# TUBB1, Tubulin beta-1 chain in Oryza sativa

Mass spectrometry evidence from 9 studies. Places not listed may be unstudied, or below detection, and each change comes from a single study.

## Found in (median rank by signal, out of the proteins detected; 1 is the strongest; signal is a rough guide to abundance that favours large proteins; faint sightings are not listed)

anther | no. 78 of 1700 (1 study)
leaf | no. 240 of 6200 (5 studies, 120 to 1100)
shoot (Oryza sativa with Rhizoctonia solani) | no. 290 of 4300 (1 study)
shoot | no. 290 of 4300 (1 study)
leaf (Oryza sativa with Magnaporthe oryzae) | no. 380 of 2300 (1 study)
leaf (Oryza sativa with Schizotetranychus oryzae) | no. 310 of 510 (1 study)
seed | no. 1300 of 6000 (1 study)
cultured cells | no. 960 of 1900 (1 study)
seedling | no. 2800 of 4200 (1 study)

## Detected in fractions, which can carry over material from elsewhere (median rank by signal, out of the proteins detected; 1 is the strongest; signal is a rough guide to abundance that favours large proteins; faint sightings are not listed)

shoot, extracellular vesicles (Oryza sativa with Rhizoctonia solani) | no. 460 of 3300 (1 study)
shoot, extracellular vesicles | no. 540 of 3900 (1 study)

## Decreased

Schizotetranychus oryzae infestation vs control, in leaves of greenhouse-grown Oryza sativa cv. Nipponbare plants: 2x (n=3)

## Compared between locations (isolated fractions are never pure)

seed vs leaf, in Oryza sativa: 5x lower (n=3)